Gck (Hexokinase-4) in Rattus norvegicus

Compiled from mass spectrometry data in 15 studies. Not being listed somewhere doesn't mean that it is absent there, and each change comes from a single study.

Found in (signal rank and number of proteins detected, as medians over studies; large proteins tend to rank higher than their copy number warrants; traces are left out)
liver; #1100 of 3300 (12 studies, middle half 1000 to 1400)
INS-1 832/13 cells; #1800 of 3200 (1 study)
INS-1 cells; #2500 of 5000 (1 study)
INS-1E cells; #3900 of 10000 (1 study)

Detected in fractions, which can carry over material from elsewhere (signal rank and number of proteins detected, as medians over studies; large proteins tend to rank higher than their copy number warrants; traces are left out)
INS-1E cells, cytoplasm; #1800 of 6800 (1 study)

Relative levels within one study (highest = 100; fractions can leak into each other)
fractions of INS-1E cells: cytoplasm 100, whole 30, nucleus 2, membranes 1

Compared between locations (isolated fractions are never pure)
brain vs liver — Rattus norvegicus — quantified only in liver (n=3)
cytoplasm vs total lysate — Rattus norvegicus INS-1E cells — 2.3x higher (n=3)
membrane fraction vs total lysate — Rattus norvegicus INS-1E cells — 41x lower (n=3)
nucleus vs total lysate — Rattus norvegicus INS-1E cells — 13x lower (n=3)
kidney vs liver — Rattus norvegicus — quantified only in liver (n=3)
liver vs brain — Rattus norvegicus — 2.1x higher (n=8, technical repeats)
testis vs liver, both fresh frozen — Rattus norvegicus — quantified only in liver frozen (n=4)
testis vs liver — Rattus norvegicus — quantified only in liver (n=3)